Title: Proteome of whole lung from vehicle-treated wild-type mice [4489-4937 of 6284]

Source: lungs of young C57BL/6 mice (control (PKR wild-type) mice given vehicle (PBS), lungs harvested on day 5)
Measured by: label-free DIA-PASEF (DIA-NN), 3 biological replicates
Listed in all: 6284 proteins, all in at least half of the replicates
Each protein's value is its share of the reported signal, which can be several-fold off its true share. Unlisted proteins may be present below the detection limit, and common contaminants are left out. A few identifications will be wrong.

Autophagy-related protein 9A (Atg9a): 23 ppm; NCK-interacting protein with SH3 domain (Nckipsd): 23 ppm; Alpha-1,2-mannosyltransferase ALG9 (Alg9): 23 ppm; Toll-like receptor 3 (Tlr3): 23 ppm; 26S proteasome non-ATPase regulatory subunit 14 (Psmd14): 23 ppm; Serine/threonine-protein phosphatase 4 regulatory subunit 3A (Ppp4r3a): 23 ppm; Ribosomal oxygenase 1 (Riox1): 23 ppm; Bax inhibitor 1 (Tmbim6): 23 ppm; Clusterin-associated protein 1 (Cluap1): 23 ppm; E3 ubiquitin-protein ligase TRIM56 (Trim56): 23 ppm; PAX3- and PAX7-binding protein 1 (Paxbp1): 23 ppm; Double-stranded RNA-specific editase 1 (Adarb1): 23 ppm; Cilia- and flagella-associated protein 52 (Cfap52): 23 ppm; Carbamoyl-phosphate synthase [ammonia], mitochondrial (Cps1): 23 ppm; Translation initiation factor eIF2B subunit beta (Eif2b2): 23 ppm; Biogenesis of lysosome-related organelles complex 1 subunit 5 (Bloc1s5): 23 ppm; Phosphatidylinositol 4-kinase type 2-alpha (Pi4k2a): 23 ppm; NEDD8 ultimate buster 1 (Nub1): 23 ppm; High mobility group protein B3 (Hmgb3): 23 ppm; Serine/threonine-protein phosphatase 2A 65 kDa regulatory subunit A beta isoform (Ppp2r1b): 23 ppm; Prostasin (Prss8): 23 ppm; Long-chain fatty acid transport protein 6 (Slc27a6): 23 ppm; Bromodomain PHD finger transcription factor (Bptf): 23 ppm.
mRNA-decapping enzyme 1A (Dcp1a): 23 ppm; Sp110 nuclear body protein (Sp110): 23 ppm; Fibronectin type-III domain-containing protein 3A (Fndc3a): 23 ppm; Inositol hexakisphosphate and diphosphoinositol-pentakisphosphate kinase 2 (Ppip5k2): 23 ppm; Intraflagellar transport protein 70B (Ift70b): 23 ppm; Enhancer of mRNA-decapping protein 3 (Edc3): 23 ppm; FRY like transcription coactivator (Fryl): 23 ppm; Polycomb protein EED (Eed): 23 ppm; Threonine--tRNA ligase 2, cytoplasmic (Tars3): 23 ppm; Pre-mRNA-splicing regulator WTAP (Wtap): 23 ppm; Leucine-rich repeat protein SHOC-2 (Shoc2): 23 ppm; Intraflagellar transport protein 140 homolog (Ift140): 23 ppm; Taperin (Tprn): 23 ppm; Translocation protein SEC63 homolog (Sec63): 23 ppm; Coiled-coil domain-containing protein 39 (Ccdc39): 23 ppm; Tuberin (Tsc2): 23 ppm; THO complex subunit 5 homolog (Thoc5): 23 ppm; Rho GTPase-activating protein 21 (Arhgap21): 23 ppm; CD109 antigen (Cd109): 23 ppm; Metal transporter CNNM3 (Cnnm3): 23 ppm; Kinesin-like protein KIF21A (Kif21a): 23 ppm; Patatin-like phospholipase domain-containing protein 2 (Pnpla2): 23 ppm; Integrator complex subunit 4 (Ints4): 23 ppm.
Eukaryotic translation initiation factor 2D (Eif2d): 23 ppm; Sorting nexin-30 (Snx30): 23 ppm; Glutathione S-transferase Mu 4 (Gstm4): 23 ppm; Inner nuclear membrane protein Man1 (Lemd3): 23 ppm; Platelet glycoprotein Ib alpha chain (Gp1ba): 23 ppm; Transcription initiation factor TFIID subunit 7 (Taf7): 23 ppm; Sentrin-specific protease 7 (Senp7): 23 ppm; Protein FAM107B (Fam107b): 23 ppm; Fasciculation and elongation protein zeta-2 (Fez2): 23 ppm; Epsilon-sarcoglycan (Sgce): 23 ppm; Histone chaperone ASF1A (Asf1a): 23 ppm; GEM-interacting protein (Gmip): 23 ppm; Regulator of MON1-CCZ1 complex (Rmc1): 23 ppm; Inhibitor of nuclear factor kappa-B kinase-interacting protein (Ikbip): 23 ppm; Anterior gradient protein 2 homolog (Agr2): 23 ppm; Protocadherin gamma B7 (Pcdhgb7): 23 ppm; Tartrate-resistant acid phosphatase type 5 (Acp5): 23 ppm; Inhibitor of nuclear factor kappa-B kinase subunit beta (Ikbkb): 23 ppm; Cyclin-dependent kinase 14 (Cdk14): 23 ppm; Glypican-4 (Gpc4): 23 ppm; Solute carrier family 66 member 3 (Slc66a3): 23 ppm; Riboflavin kinase (Rfk): 23 ppm; Kin of IRRE-like protein 1 (Kirrel1): 23 ppm.
Zinc finger protein 219 (Znf219): 23 ppm; Recombining binding protein suppressor of hairless (Rbpj): 23 ppm; Ribosomal biogenesis protein LAS1L (Las1l): 23 ppm; Rab5 GDP/GTP exchange factor (Rabgef1): 23 ppm; Zinc finger and SCAN domain-containing protein 26 (Zscan26): 23 ppm; F-box/LRR-repeat protein 8 (Fbxl8): 23 ppm; Mitochondrial disaggregase (Clpb): 23 ppm; Rhotekin-2 (Rtkn2): 23 ppm; Phosphatidylinositol 4-kinase type 2-beta (Pi4k2b): 23 ppm; Regulation of nuclear pre-mRNA domain-containing protein 2 (Rprd2): 23 ppm; Protein THEMIS2 (Themis2): 23 ppm; CCR4-NOT transcription complex subunit 9 (Cnot9): 23 ppm; Nondiscriminating glutamyl-tRNA synthetase EARS2, mitochondrial (Ears2): 22 ppm; Probable leucine--tRNA ligase, mitochondrial (Lars2): 22 ppm; Evolutionarily conserved signaling intermediate in Toll pathway, mitochondrial (Ecsit): 22 ppm; FERRY endosomal RAB5 effector complex subunit 3 (Ferry3): 22 ppm; CUE domain-containing protein 1 (Cuedc1): 22 ppm; Transmembrane protein 87A (Tmem87a): 22 ppm; WW domain-binding protein 11 (Wbp11): 22 ppm; Menin (Men1): 22 ppm; PAN2-PAN3 deadenylation complex catalytic subunit Pan2 (Pan2): 22 ppm; E3 ubiquitin-protein ligase TRIM34B (Trim34b/Trim34a): 22 ppm; Interferon-stimulated gene 20 kDa protein (Isg20): 22 ppm.
Death-associated protein 1 (Dap): 22 ppm; Beta-arrestin-2 (Arrb2): 22 ppm; MLV-related proviral Env polyprotein (P10404): 22 ppm; Centriole and centriolar satellite protein OFD1 (Ofd1): 22 ppm; Heat shock 70 kDa protein 14 (Hspa14): 22 ppm; Glycolipid transfer protein (Gltp): 22 ppm; 3-oxoacyl-[acyl-carrier-protein] synthase, mitochondrial (Oxsm): 22 ppm; Spartin (Spart): 22 ppm; Serine/threonine-protein phosphatase PGAM5, mitochondrial (Pgam5): 22 ppm; BRCA1-A complex subunit RAP80 (Uimc1): 22 ppm; Transcription initiation factor TFIID subunit 6 (Taf6): 22 ppm; E3 ubiquitin-protein ligase RING1 (Ring1): 22 ppm; Wolframin (Wfs1): 22 ppm; Guanylate-binding protein 6 (Gbp6): 22 ppm; Gamma-taxilin (Txlng): 22 ppm; Dihydrofolate reductase (Dhfr): 22 ppm; Antigen peptide transporter 1 (Tap1): 22 ppm; Aspartoacylase (Aspa): 22 ppm; Heat shock protein beta-2 (Hspb2): 22 ppm; Deoxyhypusine synthase (Dhps): 22 ppm; Lymphocyte antigen 75 (Ly75): 22 ppm; Nucleotide-binding oligomerization domain-containing protein 1 (Nod1): 22 ppm; Formylglycine-generating enzyme (Sumf1): 22 ppm.
Cytochrome P450 (Cyp2d22): 22 ppm; Anaphase-promoting complex subunit 7 (Anapc7): 22 ppm; Myotubularin-related protein 9 (Mtmr9): 22 ppm; Ubiquitin carboxyl-terminal hydrolase isozyme L1 (Uchl1): 22 ppm; Protein prenyltransferase alpha subunit repeat containing 1 (Ptar1): 22 ppm; Receptor-interacting serine/threonine-protein kinase 3 (Ripk3): 22 ppm; F-box-like/WD repeat-containing protein TBL1XR1 (Tbl1xr1): 22 ppm; Transmembrane and coiled-coil domain protein 3 (Tmcc3): 22 ppm; Ribosomal RNA processing protein 1 homolog A (Rrp1): 22 ppm; Mannose-6-phosphate isomerase (Mpi): 22 ppm; Centrosomal protein of 83 kDa (Cep83): 22 ppm; Centrosomal protein of 164 kDa (Cep164): 22 ppm; StAR-related lipid transfer protein 5 (Stard5): 22 ppm; Histone deacetylase 3 (Hdac3): 22 ppm; Solute carrier family 12 member 4 (Slc12a4): 22 ppm; Anoctamin-10 (Ano10): 22 ppm; Remodeling and spacing factor 1 (Rsf1): 22 ppm; Tektin-2 (Tekt2): 22 ppm; SH2B adapter protein 1 (Sh2b1): 22 ppm; Inactive phospholipase C-like protein 1 (Plcl1): 22 ppm; Adenylate cyclase type 4 (Adcy4): 22 ppm; Interferon-induced transmembrane protein 3 (Ifitm3): 22 ppm; Ubiquitin-conjugating enzyme E2 D2 (Ube2d2): 22 ppm.
Protoporphyrinogen oxidase (Ppox): 22 ppm; E3 ubiquitin-protein ligase UBR5 (Ubr5): 22 ppm; Derlin-1 (Derl1): 22 ppm; Cytoplasmic dynein 2 heavy chain 1 (Dync2h1): 22 ppm; Alpha-catulin (Ctnnal1): 22 ppm; Glutamyl-tRNA(Gln) amidotransferase subunit B, mitochondrial (Gatb): 22 ppm; Alpha-1,3-mannosyl-glycoprotein 2-beta-N-acetylglucosaminyltransferase (Mgat1): 22 ppm; Sphingolipid delta(4)-desaturase DES1 (Degs1): 22 ppm; Ectonucleoside triphosphate diphosphohydrolase 5 (Entpd5): 22 ppm; COMM domain-containing protein 4 (Commd4): 22 ppm; BCL11 transcription factor A (Bcl11a): 22 ppm; Syntaxin-binding protein 4 (Stxbp4): 22 ppm; Ragulator complex protein LAMTOR1 (Lamtor1): 22 ppm; Lysophospholipase-like protein 1 (Lyplal1): 22 ppm; Peroxiredoxin-like 2C (Prxl2c): 22 ppm; Phosphatidylinositol 4-kinase beta (Pi4kb): 22 ppm; Plastin-1 (Pls1): 22 ppm; Nuclear factor 1 C-type (Nfic): 22 ppm; Small ribosomal subunit protein uS10m (Mrps10): 22 ppm; Gamma-tubulin complex component 6 (Tubgcp6): 22 ppm; Tyrosine-protein kinase Fgr (Fgr): 22 ppm; THAP domain-containing protein 11 (Thap11): 22 ppm; Armadillo repeat-containing protein 1 (Armc1): 22 ppm.
G patch domain-containing protein 11 (Gpatch11): 22 ppm; Nicotinate phosphoribosyltransferase (Naprt): 22 ppm; Biorientation of chromosomes in cell division protein 1-like 1 (Bod1l): 22 ppm; E3 ubiquitin-protein ligase MYCBP2 (Mycbp2): 22 ppm; Band 4.1-like protein 1 (Epb41l1): 22 ppm; Serine/threonine-protein kinase 17B (Stk17b): 22 ppm; Neurobeachin like 1 (Nbeal1): 22 ppm; Ubiquitin-protein ligase E3C (Ube3c): 22 ppm; Coiled-coil domain-containing protein 43 (Ccdc43): 22 ppm; Thioredoxin domain-containing protein 6 (Nme9): 22 ppm; Sperm-associated antigen 6 (Spag6): 22 ppm; Serine/threonine-protein kinase B-raf (Braf): 22 ppm; m-AAA protease-interacting protein 1, mitochondrial (Maip1): 22 ppm; Phenylalanine--tRNA ligase, mitochondrial (Fars2): 22 ppm; RNA-binding protein 4 (Rbm4): 22 ppm; C-type lectin domain family 14 member A (Clec14a): 22 ppm; Histone-lysine N-methyltransferase SETD1A (Setd1a): 22 ppm; Protein virilizer homolog (Virma): 22 ppm; Intraflagellar transport protein 74 homolog (Ift74): 22 ppm; [F-actin]-monooxygenase MICAL3 (Mical3): 22 ppm; RNA-binding protein Nova-2 (Nova2): 22 ppm; Ras-related protein Rab-34 (Rab34): 22 ppm; Arfaptin-2 (Arfip2): 22 ppm.
Proteasome activator complex subunit 4 (Psme4): 21 ppm; Glutamyl-tRNA(Gln) amidotransferase subunit C, mitochondrial (Gatc): 21 ppm; Selenoprotein H (Selenoh): 21 ppm; Serine/threonine-protein kinase D1 (Prkd1): 21 ppm; Phytanoyl-CoA dioxygenase, peroxisomal (Phyh): 21 ppm; Mitochondrial intermediate peptidase (Mipep): 21 ppm; Ubiquitin carboxyl-terminal hydrolase 46 (Usp46): 21 ppm; Ribosomal L1 domain-containing protein 1 (Rsl1d1): 21 ppm; Protein FRG1 (Frg1): 21 ppm; Exosome complex component RRP43 (Exosc8): 21 ppm; Phosphorylated adapter RNA export protein (Phax): 21 ppm; Tetratricopeptide repeat protein 28 (Ttc28): 21 ppm; Zinc finger CCCH domain-containing protein 18 (Zc3h18): 21 ppm; Guanine nucleotide-binding protein G(I)/G(S)/G(O) subunit gamma-11 (Gng11): 21 ppm; von Willebrand factor A domain-containing protein 1 (Vwa1): 21 ppm; DDB1- and CUL4-associated factor 6 (Dcaf6): 21 ppm; Ubiquitin-like protein NEDD8 (Nedd8): 21 ppm; Son of sevenless homolog 2 (Sos2): 21 ppm; Serine/threonine-protein phosphatase CPPED1 (Cpped1): 21 ppm; EF-hand calcium-binding domain-containing protein 4B (Cracr2a): 21 ppm; Serine/threonine-protein phosphatase 6 regulatory subunit 2 (Ppp6r2): 21 ppm; Sedoheptulokinase (Shpk): 21 ppm; Signal-induced proliferation-associated 1-like protein 2 (Sipa1l2): 21 ppm.
E3 ubiquitin-protein ligase listerin (Ltn1): 21 ppm; Large ribosomal subunit protein mL44 (Mrpl44): 21 ppm; Tapasin-related protein (Tapbpl): 21 ppm; Large ribosomal subunit protein mL62 (Mrpl58): 21 ppm; Alpha-synuclein (Snca): 21 ppm; Ataxin-3 (Atxn3): 21 ppm; Alpha-ketoglutarate dehydrogenase component 4 (Kgd4): 21 ppm; NHS-like protein 3 (Nhsl3): 21 ppm; Protein phosphatase PTC7 homolog (Pptc7): 21 ppm; Amyloid beta precursor protein binding family B member 2 (Apbb2): 21 ppm; Proto-oncogene c-Rel (Rel): 21 ppm; Microtubule-associated protein 1A (Map1a): 21 ppm; Constitutive coactivator of PPAR-gamma-like protein 2 (Fam120c): 21 ppm; Decapping and exoribonuclease protein (Dxo): 21 ppm; Protein yippee-like 5 (Ypel5): 21 ppm; NADP-dependent malic enzyme, mitochondrial (Me3): 21 ppm; G patch domain-containing protein 1 (Gpatch1): 21 ppm; Centrosomal protein of 78 kDa (Cep78): 21 ppm; Nonsense-mediated mRNA decay factor SMG8 (Smg8): 21 ppm; Vacuolar fusion protein MON1 homolog B (Mon1b): 21 ppm; 2-(3-amino-3-carboxypropyl)histidine synthase subunit 2 (Dph2): 21 ppm; N(6)-adenosine-methyltransferase non-catalytic subunit METTL14 (Mettl14): 21 ppm; Zinc fingers and homeoboxes protein 2 (Zhx2): 21 ppm.
tRNA (guanine(37)-N(1))-methyltransferase (Trmt5): 21 ppm; Di-N-acetylchitobiase (Ctbs): 21 ppm; Intraflagellar transport protein 81 homolog (Ift81): 21 ppm; DENN domain-containing protein 2D (Dennd2d): 21 ppm; U5 small nuclear ribonucleoprotein TSSC4 (Tssc4): 21 ppm; WD repeat domain-containing protein 83 (Wdr83): 21 ppm; Kinesin-like protein KIF16B (Kif16b): 21 ppm; Cell death regulator Aven (Aven): 21 ppm; Complement component C9 (C9): 21 ppm; Threonine synthase-like 1 (Thnsl1): 21 ppm; GPI-anchor transamidase component PIGS (Pigs): 21 ppm; SH3 and PX domain-containing protein 2B (Sh3pxd2b): 21 ppm; WD repeat-containing protein 7 (Wdr7): 21 ppm; Ribosomal protein S6 kinase alpha-5 (Rps6ka5): 21 ppm; Olfactomedin-like protein 3 (Olfml3): 21 ppm; Diablo IAP-binding mitochondrial protein (Diablo): 21 ppm; DDB1- and CUL4-associated factor 1 (Dcaf1): 21 ppm; BLOC-1-related complex subunit 8 (Borcs8): 21 ppm; Dual specificity protein kinase CLK3 (Clk3): 21 ppm; WD repeat-containing protein 91 (Wdr91): 21 ppm; PHD finger protein 24 (Phf24): 21 ppm; T-box transcription factor TBX5 (Tbx5): 21 ppm; Ribosome quality control complex subunit NEMF (Nemf): 21 ppm.
Epithelial sodium channel subunit alpha (Scnn1a): 21 ppm; Semaphorin-4B (Sema4b): 21 ppm; Ataxin-1-like (Atxn1l): 21 ppm; Phosphatidylinositol 4,5-bisphosphate 3-kinase catalytic subunit delta isoform (Pik3cd): 21 ppm; Large ribosomal subunit protein mL49 (Mrpl49): 21 ppm; Ribokinase (Rbks): 21 ppm; Starch-binding domain-containing protein 1 (Stbd1): 21 ppm; 2'-5'-oligoadenylate synthase-like protein 2 (Oasl2): 21 ppm; Ubiquitin-related modifier 1 (Urm1): 21 ppm; Zinc fingers and homeoboxes protein 1 (Zhx1): 21 ppm; FMR1-interacting protein NUFIP2 (Nufip2): 21 ppm; Dual serine/threonine and tyrosine protein kinase (Dstyk): 21 ppm; Inter-alpha-trypsin inhibitor heavy chain H1 (Itih1): 21 ppm; Mixed lineage kinase domain-like protein (Mlkl): 21 ppm; Pre-mRNA-splicing factor CWC25 homolog (Cwc25): 21 ppm; Complement factor H-related 4 (Cfhr4): 21 ppm; Chitinase domain-containing protein 1 (Chid1): 21 ppm; CBP80/20-dependent translation initiation factor (Ctif): 21 ppm; Hereditary hemochromatosis protein homolog (Hfe): 21 ppm; Interferon-induced protein with tetratricopeptide repeats 2 (Ifit2): 21 ppm; Centrosome-associated protein 350 (Cep350): 21 ppm; Ankyrin repeat and SOCS box protein 6 (Asb6): 20 ppm; Mothers against decapentaplegic homolog 5 (Smad5): 20 ppm.
Metaxin-1 (Mtx1): 20 ppm; tRNA (guanine(26)-N(2))-dimethyltransferase (Trmt1): 20 ppm; Ankyrin-2 (Ank2): 20 ppm; Pre-mRNA-splicing factor 18 (Prpf18): 20 ppm; Cytosolic endo-beta-N-acetylglucosaminidase (Engase): 20 ppm; Tyrosine-protein phosphatase non-receptor type 21 (Ptpn21): 20 ppm; Cyclin-K (Ccnk): 20 ppm; Protein pelota homolog (Pelo): 20 ppm; COMM domain-containing protein 5 (Commd5): 20 ppm; TGF-beta-activated kinase 1 and MAP3K7-binding protein 2 (Tab2): 20 ppm; DNA-3-methyladenine glycosylase (Mpg): 20 ppm; Mesothelin (Msln): 20 ppm; General transcription factor 3C polypeptide 2 (Gtf3c2): 20 ppm; Large ribosomal subunit protein mL64 (Gadd45gip1): 20 ppm; Autophagy-related protein 2 homolog B (Atg2b): 20 ppm; KICSTOR complex protein ITFG2 (Itfg2): 20 ppm; Arginine-hydroxylase NDUFAF5, mitochondrial (Ndufaf5): 20 ppm; WD repeat-containing protein 47 (Wdr47): 20 ppm; Integrator complex subunit 1 (Ints1): 20 ppm; Rho guanine nucleotide exchange factor 25 (Arhgef25): 20 ppm; Cyclin-dependent kinase 2 (Cdk2): 20 ppm; Mitochondrial potassium channel (Ccdc51): 20 ppm; Endoplasmic reticulum-Golgi intermediate compartment protein 3 (Ergic3): 20 ppm.
Leucine-rich repeat-containing protein 58 (Lrrc58): 20 ppm; Protein salvador homolog 1 (Sav1): 20 ppm; WD repeat-containing protein 35 (Wdr35): 20 ppm; E3 ubiquitin-protein ligase TRIM65 (Trim65): 20 ppm; Cytoplasmic FMR1-interacting protein 2 (Cyfip2): 20 ppm; Stimulator of interferon genes protein (Sting1): 20 ppm; Alpha-L-iduronidase (Idua): 20 ppm; Phosphatidylinositol-3,5-bisphosphate 3-phosphatase MTMR6 (Mtmr6): 20 ppm; Small subunit processome component 20 homolog (Utp20): 20 ppm; Cytochrome P450 CYP4F16 (Cyp4f16): 20 ppm; DNA-directed RNA polymerase subunit (Polr3a): 20 ppm; Egl nine homolog 1 (Egln1): 20 ppm; Tyrosine-protein kinase BTK (Btk): 20 ppm; Fatty acid desaturase 3 (Fads3): 20 ppm; Bromodomain-containing protein 9 (Brd9): 20 ppm; Catechol O-methyltransferase domain-containing protein 1 (Comtd1): 20 ppm; Syntaxin-5 (Stx5): 20 ppm; BRI3-binding protein (Bri3bp): 20 ppm; Cysteine-rich and transmembrane domain-containing protein 1 (Cystm1): 20 ppm; Carboxypeptidase D (Cpd): 20 ppm; Ubiquitin-conjugating enzyme E2 A (Ube2a): 20 ppm; Protein-L-isoaspartate O-methyltransferase domain-containing protein 1 (Pcmtd1): 20 ppm; Poly(A) polymerase alpha (Papola): 20 ppm.
Zinc finger protein 318 (Znf318): 20 ppm; ADP-ribosylation factor-like protein 2 (Arl2): 20 ppm; V-type proton ATPase subunit a (Tcirg1): 20 ppm; Cullin-4B (Cul4b): 20 ppm; Netrin-4 (Ntn4): 20 ppm; Transferrin receptor protein 1 (Tfrc): 20 ppm; Sulfotransferase 1 family member D1 (Sult1d1): 20 ppm; Centrobin (Cntrob): 20 ppm; ATP-dependent RNA helicase DHX8 (Dhx8): 20 ppm; 1-aminocyclopropane-1-carboxylate synthase-like protein 1 (Accs): 20 ppm; Inositol 1,4,5-trisphosphate-gated calcium channel ITPR1 (Itpr1): 20 ppm; Zinc finger C2HC domain-containing protein 1A (Zc2hc1a): 20 ppm; Interleukin-33 (Il33): 20 ppm; Transmembrane protein 9B (Tmem9b): 20 ppm; P2X purinoceptor 7 (P2rx7): 20 ppm; Neutrophil cytosol factor 4 (Ncf4): 20 ppm; Calcium/calmodulin-dependent protein kinase type 1D (Camk1d): 20 ppm; Mediator of RNA polymerase II transcription subunit 23 (Med23): 20 ppm; PITH domain-containing protein 1 (Pithd1): 20 ppm; Ubiquitin-conjugating enzyme E2 J1 (Ube2j1): 20 ppm; Regulator of G-protein signaling 6 (Rgs6): 20 ppm; Histone-lysine N-methyltransferase EHMT2 (Ehmt2): 20 ppm; Cilia- and flagella-associated protein 53 (Cfap53): 20 ppm.
Multimerin-1 (Mmrn1): 20 ppm; NAD-capped RNA hydrolase NUDT12 (Nudt12): 20 ppm; CST complex subunit CTC1 (Ctc1): 20 ppm; E3 ubiquitin-protein ligase MARCHF5 (Marchf5): 20 ppm; Homeobox protein Meis1 (Meis1): 20 ppm; Dimethyladenosine transferase (Dimt1): 20 ppm; Ubiquinone biosynthesis O-methyltransferase, mitochondrial (Coq3): 20 ppm; Genetic suppressor element 1 (Gse1): 20 ppm; Cytoplasmic tRNA 2-thiolation protein 2 (Ctu2): 20 ppm; Bystin (Bysl): 20 ppm; Rho GTPase-activating protein 44 (Arhgap44): 20 ppm; Ribonuclease T2-A (Rnaset2a/Rnaset2b): 20 ppm; DnaJ homolog subfamily B member 13 (Dnajb13): 20 ppm; Retinol dehydrogenase 10 (Rdh10): 20 ppm; Tubulin-specific chaperone E (Tbce): 20 ppm; Dedicator of cytokinesis protein 5 (Dock5): 20 ppm; Induced myeloid leukemia cell differentiation protein Mcl-1 homolog (Mcl1): 20 ppm; Calpain-5 (Capn5): 20 ppm; Cotranscriptional regulator ARB2A (Arb2a): 20 ppm; AFG1-like ATPase (Afg1l): 20 ppm; Glucocorticoid modulatory element-binding protein 1 (Gmeb1): 20 ppm; Zinc finger protein 830 (Znf830): 20 ppm; TBC1 domain family member 25 (Tbc1d25): 20 ppm.
Allograft inflammatory factor 1 (Aif1): 20 ppm; Lysyl oxidase homolog 3 (Loxl3): 20 ppm; Exportin-T (Xpot): 20 ppm; Peroxisomal biogenesis factor 19 (Pex19): 20 ppm; Bifunctional epoxide hydrolase 2 (Ephx2): 20 ppm; Neuroglobin (Ngb): 20 ppm; Importin subunit alpha-4 (Kpna3): 20 ppm; Liprin-beta-2 (Ppfibp2): 20 ppm; Eukaryotic elongation factor 2 kinase (Eef2k): 19 ppm; Septin-5 (Septin5): 19 ppm; Metalloreductase STEAP4 (Steap4): 19 ppm; Acetylcholinesterase collagenic tail peptide (Colq): 19 ppm; Protein LSM14 homolog B (Lsm14b): 19 ppm; Caspase-2 (Casp2): 19 ppm; G-protein-signaling modulator 1 (Gpsm1): 19 ppm; Mitochondrial import receptor subunit TOM70 (Tomm70): 19 ppm; Quinone oxidoreductase-like protein 1 (Cryzl1): 19 ppm; Cadherin EGF LAG seven-pass G-type receptor 1 (Celsr1): 19 ppm; Elongator complex protein 1 (Elp1): 19 ppm; Triacylglycerol hydrolase DDHD2 (Ddhd2): 19 ppm; TRAF3-interacting protein 1 (Traf3ip1): 19 ppm; Ral GTPase-activating protein subunit alpha-2 (Ralgapa2): 19 ppm; Aldo-keto reductase family 1, member C19 (Akr1c19): 19 ppm.
NFX1-type zinc finger-containing protein 1 (Znfx1): 19 ppm; SURP and G-patch domain-containing protein 1 (Sugp1): 19 ppm; Transmembrane protein 214 (Tmem214): 19 ppm; Gamma-synuclein (Sncg): 19 ppm; Anamorsin (Ciapin1): 19 ppm; Syndetin (Vps50): 19 ppm; ATP-binding cassette sub-family B member 10, mitochondrial (Abcb10): 19 ppm; Glycerophosphocholine phosphodiesterase GPCPD1 (Gpcpd1): 19 ppm; Serine/threonine-protein kinase 10 (Stk10): 19 ppm; DNA helicase (Chd3): 19 ppm; Protein DENND6A (Dennd6a): 19 ppm; DnaJ homolog subfamily C member 9 (Dnajc9): 19 ppm; Protein transport protein Sec61 subunit alpha isoform 1 (Sec61a1): 19 ppm; Pre-mRNA-splicing factor CWC22 homolog (Cwc22): 19 ppm; TBC domain-containing protein kinase-like protein (Tbck): 19 ppm; Transcription elongation factor A protein-like 9 (Tceal9): 19 ppm; PEST proteolytic signal-containing nuclear protein (Pcnp): 19 ppm; Hexokinase-3 (Hk3): 19 ppm; Ran-binding protein 10 (Ranbp10): 19 ppm; Putative E3 ubiquitin-protein ligase UNKL (Unkl): 19 ppm; Reticulon-1 (Rtn1): 19 ppm; Protein Smaug homolog 2 (Samd4b): 19 ppm; Tumor protein p63-regulated gene 1-like protein (Tprg1l): 19 ppm.
Pleckstrin homology domain-containing family F member 1 (Plekhf1): 19 ppm; Equilibrative nucleoside transporter 1 (Slc29a1): 19 ppm; Neurofibromin (Nf1): 19 ppm; Calcium release-activated calcium channel protein 1 (Orai1): 19 ppm; ATP-dependent RNA helicase DDX50 (Ddx50): 19 ppm; Marginal zone B- and B1-cell-specific protein (Mzb1): 19 ppm; Mitotic spindle assembly checkpoint protein MAD2A (Mad2l1): 19 ppm; Prominin-1 (Prom1): 19 ppm; tRNA (cytosine(72)-C(5))-methyltransferase NSUN6 (Nsun6): 19 ppm; Cadherin-2 (Cdh2): 19 ppm; Selenoprotein N (Selenon): 19 ppm; Friend leukemia integration 1 transcription factor (Fli1): 19 ppm; Perilipin-2 (Plin2): 19 ppm; Peroxisomal targeting signal 1 receptor (Pex5): 19 ppm; tRNA (guanine(10)-N(2))-methyltransferase TRMT11 (Trmt11): 19 ppm; Transmembrane protein 163 (Tmem163): 19 ppm; Protein zer-1 homolog (Zer1): 19 ppm; Acyl-CoA 6-desaturase (Fads2): 19 ppm; Leucine-rich repeat-containing protein 23 (Lrrc23): 19 ppm; Ankyrin repeat domain 65 (Ankrd65): 19 ppm; Integrin alpha-X (Itgax): 19 ppm; Glycogen synthase kinase-3 alpha (Gsk3a): 19 ppm; Brefeldin A-inhibited guanine nucleotide-exchange protein 3 (Arfgef3): 19 ppm.
Large ribosomal subunit protein mL46 (Mrpl46): 19 ppm; General transcription and DNA repair factor IIH helicase subunit XPD (Ercc2): 19 ppm; Glutamate rich 3 (Erich3): 19 ppm; Tapasin (Tapbp): 19 ppm; Nectin-1 (Nectin1): 19 ppm; Nibrin (Nbn): 19 ppm; RNA-binding protein 27 (Rbm27): 19 ppm; Cytidine monophosphate-N-acetylneuraminic acid hydroxylase (Cmah): 19 ppm; Pre-mRNA-splicing factor SLU7 (Slu7): 19 ppm; Acetyl-CoA carboxylase 2 (Acacb): 19 ppm; mRNA-decapping enzyme 1B (Dcp1b): 19 ppm; Dual specificity tyrosine-phosphorylation-regulated kinase 1A (Dyrk1a): 19 ppm.